== Arabidopsis thaliana At2g18245 – Alpha/beta-Hydrolases superfamily protein [AT2G18245] ==

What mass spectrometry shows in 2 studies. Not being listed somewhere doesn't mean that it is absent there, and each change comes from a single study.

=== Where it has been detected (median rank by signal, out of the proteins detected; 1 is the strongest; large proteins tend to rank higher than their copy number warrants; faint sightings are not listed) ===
- whole plant [no. 6300 of 10000 (1 study)]

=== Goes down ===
- carbon starvation vs control with carbon — Arabidopsis thaliana Col-0 plants — 1.9-fold (n=4)
- carbon starvation vs control with carbon, in atg7 knockout — Arabidopsis thaliana plants — 1.8-fold (n=4)